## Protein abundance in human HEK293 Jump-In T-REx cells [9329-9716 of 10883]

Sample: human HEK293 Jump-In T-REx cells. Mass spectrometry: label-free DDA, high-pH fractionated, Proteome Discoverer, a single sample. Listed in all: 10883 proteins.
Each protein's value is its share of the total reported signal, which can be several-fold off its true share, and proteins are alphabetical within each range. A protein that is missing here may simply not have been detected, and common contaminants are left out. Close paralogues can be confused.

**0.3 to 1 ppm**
gene,description
ABCC2,ATP-binding cassette sub-family C member 2
ACVR1B,Activin receptor type-1B
ADCK1,AarF domain-containing protein kinase 1
AFM,Afamin
AIG1,Androgen-induced gene 1 protein
AKIRIN1,Akirin-1
AMT,"Aminomethyltransferase, mitochondrial"
ANO8,Anoctamin-8
APBB1IP,Amyloid beta A4 precursor protein-binding family B member 1-interacting protein
ARL16,ADP-ribosylation factor-like protein 16
ARMC7,Armadillo repeat-containing protein 7
ARMCX1,Armadillo repeat-containing X-linked protein 1
ARNT2,Aryl hydrocarbon receptor nuclear translocator 2
ARRDC2,Arrestin domain-containing protein 2
ASB9,Ankyrin repeat and SOCS box protein 9
ASPHD1,Aspartate beta-hydroxylase domain-containing protein 1
ATP1B2,Sodium/potassium-transporting ATPase subunit beta-2
ATXN7L2,Ataxin-7-like protein 2
B9D1,B9 domain-containing protein 1
BAAT,Bile acid-CoA:amino acid N-acyltransferase
BARHL2,BarH-like 2 homeobox protein
BCL2L1,Bcl-2-like protein 1
BHLHE41,Class E basic helix-loop-helix protein 41
BORA,Protein aurora borealis
BTG1,Protein BTG1
BTN3A2,Butyrophilin subfamily 3 member A2
C3orf33,Protein C3orf33
CACNB2,Voltage-dependent L-type calcium channel subunit beta-2
CAMKV,CaM kinase-like vesicle-associated protein
CASKIN1,Caskin-1
CAVIN3,Caveolae-associated protein 3
CBFA2T3,Protein CBFA2T3
CCDC120,Coiled-coil domain-containing protein 120
CCDC125,Coiled-coil domain-containing protein 125
CCDC178,Coiled-coil domain-containing protein 178
CDC42SE2,CDC42 small effector protein 2
CDCA4,Cell division cycle-associated protein 4
CEP57L1,Centrosomal protein CEP57L1
CFAP418,Cilia- and flagella-associated protein 418
CFLAR,CASP8 and FADD-like apoptosis regulator
CMC4,Cx9C motif-containing protein 4
CNKSR1,Connector enhancer of kinase suppressor of ras 1
CNKSR2,Connector enhancer of kinase suppressor of ras 2
COL19A1,Collagen alpha-1(XIX) chain
COL7A1,Collagen alpha-1(VII) chain
CP,Ceruloplasmin
CRB3,Protein crumbs homolog 3
CRPPA,D-ribitol-5-phosphate cytidylyltransferase
CTSF,Cathepsin F
CTSK,Cathepsin K
CTSV,Cathepsin L2
CXXC5,CXXC-type zinc finger protein 5
CYP4V2,Cytochrome P450 4V2
CYP4Z1,Cytochrome P450 4Z1
CYP7B1,Cytochrome P450 7B1
DCAF8L2,DDB1- and CUL4-associated factor 8-like protein 2
DCBLD1,"Discoidin, CUB and LCCL domain-containing protein 1"
DERL2,Derlin-2
DISC1,Disrupted in schizophrenia 1 protein
DNAAF9,Dynein axonemal assembly factor 9
DNAJB5,DnaJ homolog subfamily B member 5
DNAJB9,DnaJ homolog subfamily B member 9
DOLK,Dolichol kinase
DPY19L4,Probable C-mannosyltransferase DPY19L4
DQX1,ATP-dependent RNA helicase homolog DQX1
DTX4,E3 ubiquitin-protein ligase DTX4
DUS4L,tRNA-dihydrouridine(20a/20b) synthase [NAD(P)+]-like
DUSP7,Dual specificity protein phosphatase 7
DYNLT2B,Dynein light chain Tctex-type protein 2B
DZIP1L,Cilium assembly protein DZIP1L
E2F2,Transcription factor E2F2
E2F5,Transcription factor E2F5
EBF1,Transcription factor COE1
EDIL3,EGF-like repeat and discoidin I-like domain-containing protein 3
EEIG1,Early estrogen-induced gene 1 protein
EMC10,ER membrane protein complex subunit 10
ENTPD7,Ectonucleoside triphosphate diphosphohydrolase 7
EPHB6,Ephrin type-B receptor 6
ETFRF1,Electron transfer flavoprotein regulatory factor 1
ETS1,Protein C-ets-1
EYA1,Protein phosphatase EYA1
F2R,Proteinase-activated receptor 1
FA2H,Fatty acid 2-hydroxylase
FAM110B,Protein FAM110B
FAM151A,Protein FAM151A
FAM168B,Myelin-associated neurite-outgrowth inhibitor
FAM171B,Protein FAM171B
FAM210B,"Protein FAM210B, mitochondrial"
FBP1,"Fructose-1,6-bisphosphatase 1"
FBXO34,F-box only protein 34
FBXO6,F-box only protein 6
FBXW2,F-box/WD repeat-containing protein 2
FGF13,Fibroblast growth factor 13
FGFR3,Fibroblast growth factor receptor 3
FKBP1B,Peptidyl-prolyl cis-trans isomerase FKBP1B
FKTN,Ribitol-5-phosphate transferase FKTN
FLYWCH1,FLYWCH-type zinc finger-containing protein 1
FMO4,Dimethylaniline monooxygenase [N-oxide-forming] 4
FMOD,Fibromodulin
FNDC10,Fibronectin type III domain-containing protein 10
FOXB1,Forkhead box protein B1
FRAT2,GSK-3-binding protein FRAT2
FUT3,3-galactosyl-N-acetylglucosaminide 4-alpha-L-fucosyltransferase FUT3
FZD3,Frizzled-3
FZD5,Frizzled-5
GABRA3,Gamma-aminobutyric acid receptor subunit alpha-3
GEM,GTP-binding protein GEM
GFRA1,GDNF family receptor alpha-1
GMCL1,Germ cell-less protein-like 1
GPR39,G-protein coupled receptor 39
GPRC5B,G-protein coupled receptor family C group 5 member B
GRAMD2B,GRAM domain-containing protein 2B
GRID1,"Glutamate receptor ionotropic, delta-1"
GSTT1,Glutathione S-transferase theta-1
GYG2,Glycogenin-2
HAGHL,Hydroxyacylglutathione hydrolase-like protein
HAVCR1,Hepatitis A virus cellular receptor 1
HBQ1,Hemoglobin subunit theta-1
HEG1,Protein HEG homolog 1
HFE,Hereditary hemochromatosis protein
HINFP,Histone H4 transcription factor
HKDC1,Hexokinase HKDC1
HLA-C,"HLA class I histocompatibility antigen, C alpha chain"
HLA-DMA,"HLA class II histocompatibility antigen, DM alpha chain"
HLA-DRB1,"HLA class II histocompatibility antigen, DRB1 beta chain"
HOXA4,Homeobox protein Hox-A4
HOXB6,Homeobox protein Hox-B6
HOXC8,Homeobox protein Hox-C8
HPDL,4-hydroxyphenylpyruvate dioxygenase-like protein
HSD3B7,3 beta-hydroxysteroid dehydrogenase type 7
HSP90AB3P,Putative heat shock protein HSP 90-beta-3
HSPB6,Heat shock protein beta-6
HYLS1,Centriolar and ciliogenesis-associated protein HYLS1
IFFO1,Non-homologous end joining factor IFFO1
IFIT2,Interferon-induced protein with tetratricopeptide repeats 2
INAVA,Innate immunity activator protein
ITGB6,Integrin beta-6
ITPRIPL2,"Inositol 1,4,5-trisphosphate receptor-interacting protein-like 2"
KATNBL1,KATNB1-like protein 1
KCTD2,BTB/POZ domain-containing protein KCTD2
KDF1,Keratinocyte differentiation factor 1
KIAA1549L,UPF0606 protein KIAA1549L
KLF12,Krueppel-like factor 12
KLF6,Krueppel-like factor 6
KLHL5,Kelch-like protein 5
KMT5B,Histone-lysine N-methyltransferase KMT5B
LAMC3,Laminin subunit gamma-3
LBH,Protein LBH
LCA5,Lebercilin
LIN7B,Protein lin-7 homolog B
LINS1,Protein Lines homolog 1
LOXL2,Lysyl oxidase homolog 2
LPAR2,Lysophosphatidic acid receptor 2
LRP11,Low-density lipoprotein receptor-related protein 11
LRP4,Low-density lipoprotein receptor-related protein 4
LRRC75A,Leucine-rich repeat-containing protein 75A
MACC1,Metastasis-associated in colon cancer protein 1
MAGEC1,Melanoma-associated antigen C1
MAT1A,S-adenosylmethionine synthase isoform type-1
MBOAT1,Membrane-bound glycerophospholipid O-acyltransferase 1
MEIS2,Homeobox protein Meis2
METTL4,N(6)-adenine-specific methyltransferase METTL4
MFSD14B,Hippocampus abundant transcript-like protein 1
MFSD9,Major facilitator superfamily domain-containing protein 9
MPDU1,Mannose-P-dolichol utilization defect 1 protein
MPPED2,Metallophosphoesterase MPPED2
MPZL3,Myelin protein zero-like protein 3
MRC2,C-type mannose receptor 2
MRFAP1L2,MORF4 family associated protein 1 like 2
MTMR7,Phosphatidylinositol-3-phosphate phosphatase MTMR7
MYO1A,Unconventional myosin-Ia
N4BP2L2,NEDD4-binding protein 2-like 2
N4BP3,NEDD4-binding protein 3
NAALADL2,Inactive N-acetylated-alpha-linked acidic dipeptidase-like protein 2
NACAD,NAC-alpha domain-containing protein 1
NANOS1,Nanos homolog 1
NAP1L5,Nucleosome assembly protein 1-like 5
NAT8L,N-acetylaspartate synthetase
NDST2,Bifunctional heparan sulfate N-deacetylase/N-sulfotransferase 2
NID2,Nidogen-2
NIPA1,Magnesium transporter NIPA1
NKX2-5,Homeobox protein Nkx-2.5
NOL4L,Nucleolar protein 4-like
NOSTRIN,Nostrin
NOX1,NADPH oxidase 1
NR1H2,Oxysterols receptor LXR-beta
NR2F1,COUP transcription factor 1
NRBP2,Nuclear receptor-binding protein 2
NRG1,"Pro-neuregulin-1, membrane-bound isoform"
NUAK1,NUAK family SNF1-like kinase 1
NUDT6,Nucleoside diphosphate-linked moiety X motif 6
NUDT7,Peroxisomal coenzyme A diphosphatase NUDT7
NXT2,NTF2-related export protein 2
OAF,Out at first protein homolog
ODAD4,Outer dynein arm-docking complex subunit 4
PARP8,Protein mono-ADP-ribosyltransferase PARP8
PAX2,Paired box protein Pax-2
PCK1,"Phosphoenolpyruvate carboxykinase, cytosolic [GTP]"
PCMTD2,Protein-L-isoaspartate O-methyltransferase domain-containing protein 2
PDCD7,Programmed cell death protein 7
PDE10A,"cAMP and cAMP-inhibited cGMP 3',5'-cyclic phosphodiesterase 10A"
PDE4B,"3',5'-cyclic-AMP phosphodiesterase 4B"
PER3,Period circadian protein homolog 3
PGGHG,Protein-glucosylgalactosylhydroxylysine glucosidase
PHETA1,Sesquipedalian-1
PHF13,PHD finger protein 13
PHLDA2,Pleckstrin homology-like domain family A member 2
PHLDA3,Pleckstrin homology-like domain family A member 3
PHOSPHO2,Pyridoxal phosphate phosphatase PHOSPHO2
PIGB,"GPI alpha-1,2-mannosyltransferase 3"
PITPNM2,Membrane-associated phosphatidylinositol transfer protein 2
PLEKHJ1,Pleckstrin homology domain-containing family J member 1
PLSCR3,Phospholipid scramblase 3
PNPLA4,Patatin-like phospholipase domain-containing protein 4
POU3F3,"POU domain, class 3, transcription factor 3"
PPM1K,Protein phosphatase Mn(2+)-dependent 1K
PPP1R3F,Protein phosphatase 1 regulatory subunit 3F
PRICKLE2,Prickle-like protein 2
PRICKLE3,Prickle planar cell polarity protein 3
PROSER3,Proline and serine-rich protein 3
PRR3,Proline-rich protein 3
PRRT1B,Proline rich transmembrane protein 1B
PTGS2,Prostaglandin G/H synthase 2
PTPRD,Receptor-type tyrosine-protein phosphatase delta
PYGM,"Glycogen phosphorylase, muscle form"
RAB39A,Ras-related protein Rab-39A
RAC2,Ras-related C3 botulinum toxin substrate 2
RAD9A,Cell cycle checkpoint control protein RAD9A
RALGPS1,Ras-specific guanine nucleotide-releasing factor RalGPS1
RARA,Retinoic acid receptor alpha
RBAK,RB-associated KRAB zinc finger protein
RBPMS2,RNA-binding protein with multiple splicing 2
RETREG1,Reticulophagy regulator 1
REXO5,RNA exonuclease 5
RFESD,Rieske domain-containing protein
RFX3,Transcription factor RFX3
RIN3,Ras and Rab interactor 3
RINL,Ras and Rab interactor-like protein
RNF111,E3 ubiquitin-protein ligase Arkadia
RNF121,E3 ubiquitin ligase RNF121
RNF135,E3 ubiquitin-protein ligase RNF135
RNF141,RING finger protein 141
RNF223,RING finger protein 223
RNF24,RING finger protein 24
RNF26,E3 ubiquitin-protein ligase RNF26
ROBO2,Roundabout homolog 2
RPUSD1,RNA pseudouridylate synthase domain-containing protein 1
RUNX1T1,Protein CBFA2T1
RWDD3,RWD domain-containing protein 3
SCARF2,Scavenger receptor class F member 2
SDHAF4,"Succinate dehydrogenase assembly factor 4, mitochondrial"
SEMA3B,Semaphorin-3B
SEPTIN4,Septin-4
SETD4,SET domain-containing protein 4
SGCB,Beta-sarcoglycan
SGSM2,Small G protein signaling modulator 2
SHROOM4,Protein Shroom4
SLC19A2,Thiamine transporter 1
SLC25A23,Mitochondrial adenyl nucleotide antiporter SLC25A23
SLC25A30,Kidney mitochondrial carrier protein 1
SLC25A40,Mitochondrial glutathione transporter SLC25A40
SLC25A42,Mitochondrial coenzyme A transporter SLC25A42
SLC26A11,Sodium-independent sulfate anion transporter
SLC2A6,"Solute carrier family 2, facilitated glucose transporter member 6"
SLC34A2,Sodium-dependent phosphate transport protein 2B
SLC38A3,Sodium-coupled neutral amino acid transporter 3
SLC49A4,Solute carrier family 49 member 4
SLC5A1,Sodium/glucose cotransporter 1
SLC6A11,Sodium- and chloride-dependent GABA transporter 3
SLC6A9,Sodium- and chloride-dependent glycine transporter 1
SLC9B2,Sodium/hydrogen exchanger 9B2
SLCO3A1,Solute carrier organic anion transporter family member 3A1
SLX4IP,Protein SLX4IP
SMIM1,Small integral membrane protein 1
SMIM29,Small integral membrane protein 29
SMO,Protein smoothened
SNPH,Syntaphilin
SNX21,Sorting nexin-21
SORCS2,VPS10 domain-containing receptor SorCS2
SPOPL,Speckle-type POZ protein-like
SPRING1,SREBP regulating gene protein
SPRY2,Protein sprouty homolog 2
SPSB1,SPRY domain-containing SOCS box protein 1
SS18L1,Calcium-responsive transactivator
SS18L2,SS18-like protein 2
SSBP2,Single-stranded DNA-binding protein 2
SSBP3,Single-stranded DNA-binding protein 3
ST6GALNAC2,"Alpha-N-acetylgalactosaminide alpha-2,6-sialyltransferase 2"
STAT5A,Signal transducer and activator of transcription 5A
STOX2,Storkhead-box protein 2
STX11,Syntaxin-11
SUGCT,Succinyl-CoA:glutarate CoA-transferase
SULT1E1,Sulfotransferase 1E1
SUSD5,Sushi domain-containing protein 5
SYT7,Synaptotagmin-7
SYTL3,Synaptotagmin-like protein 3
TAF1D,TATA box-binding protein-associated factor RNA polymerase I subunit D
TBKBP1,TANK-binding kinase 1-binding protein 1
TCF7L1,Transcription factor 7-like 1
TET3,Methylcytosine dioxygenase TET3
TEX9,Testis-expressed protein 9
TFDP2,Transcription factor Dp-2
TFR2,Transferrin receptor protein 2
THAP3,THAP domain-containing protein 3
THBS3,Thrombospondin-3
TIFA,TRAF-interacting protein with FHA domain-containing protein A
TMEM143,Transmembrane protein 143
TMEM14C,Transmembrane protein 14C
TMEM167B,Protein kish-B
TMEM175,Endosomal/lysosomal proton channel TMEM175
TMEM19,Transmembrane protein 19
TMEM45B,Transmembrane protein 45B
TMEM50B,Transmembrane protein 50B
TMEM51,Transmembrane protein 51
TMEM64,Transmembrane protein 64
TOB2,Protein Tob2
TPCN1,Two pore channel protein 1
TRIM34,E3 ubiquitin-protein ligase TRIM34
TRIM6,Tripartite motif-containing protein 6
TRIM63,E3 ubiquitin-protein ligase TRIM63
TSKU,Tsukushi
TSNARE1,t-SNARE domain-containing protein 1
TSPAN7,Tetraspanin-7
TSPAN9,Tetraspanin-9
TTC39B,Tetratricopeptide repeat protein 39B
TTC9,Tetratricopeptide repeat protein 9A
TTLL7,Tubulin polyglutamylase TTLL7
TUB,Tubby protein homolog
TUBB8B,Tubulin beta 8B
UBE2W,Ubiquitin-conjugating enzyme E2 W
UBXN11,UBX domain-containing protein 11
UGT2B7,UDP-glucuronosyltransferase 2B7
ULBP3,UL16-binding protein 3
UPK3BL2,Uroplakin-3b-like protein 2
USP27X,Ubiquitin carboxyl-terminal hydrolase 27
UTP14C,U3 small nucleolar RNA-associated protein 14 homolog C
VASH1,Tubulinyl-Tyr carboxypeptidase 1
VCF1,Protein VCF1
VDR,Vitamin D3 receptor
VGF,Neurosecretory protein VGF
VGLL1,Transcription cofactor vestigial-like protein 1
VMP1,Vacuole membrane protein 1
VSIR,V-type immunoglobulin domain-containing suppressor of T-cell activation
XKR8,XK-related protein 8
ZBTB20,Zinc finger and BTB domain-containing protein 20
ZBTB25,Zinc finger and BTB domain-containing protein 25
ZBTB3,Zinc finger and BTB domain-containing protein 3
ZDHHC2,Palmitoyltransferase ZDHHC2
ZIK1,Zinc finger protein interacting with ribonucleoprotein K
ZKSCAN5,Zinc finger protein with KRAB and SCAN domains 5
ZNF12,Zinc finger protein 12
ZNF124,Zinc finger protein 124
ZNF160,Zinc finger protein 160
ZNF235,Zinc finger protein 235
ZNF256,Zinc finger protein 256
ZNF28,Zinc finger protein 28
ZNF286A,Zinc finger protein 286A
ZNF35,Zinc finger protein 35
ZNF395,Zinc finger protein 395
ZNF398,Zinc finger protein 398
ZNF436,Zinc finger protein 436
ZNF496,Zinc finger protein 496
ZNF552,Zinc finger protein 552
ZNF558,Zinc finger protein 558
ZNF561,Zinc finger protein 561
ZNF567,Zinc finger protein 567
ZNF569,Zinc finger protein 569
ZNF594,Zinc finger protein 594
ZNF627,Zinc finger protein 627
ZNF628,Zinc finger protein 628
ZNF699,Zinc finger protein 699
ZNF704,Zinc finger protein 704
ZNF707,Zinc finger protein 707
ZNF71,Endothelial zinc finger protein induced by tumor necrosis factor alpha
ZNF737,Zinc finger protein 737
ZNF76,Zinc finger protein 76
ZNF766,Zinc finger protein 766
ZNF775,Zinc finger protein 775
ZNF784,Zinc finger protein 784
ZNF791,Zinc finger protein 791
ZNF792,Zinc finger protein 792
ZNF816,Zinc finger protein 816
ZNF84,Zinc finger protein 84
ZNF90,Zinc finger protein 90
ZNF92,Zinc finger protein 92
ZNRF3,E3 ubiquitin-protein ligase ZNRF3
ZSCAN29,Zinc finger and SCAN domain-containing protein 29
ZSWIM3,Zinc finger SWIM domain-containing protein 3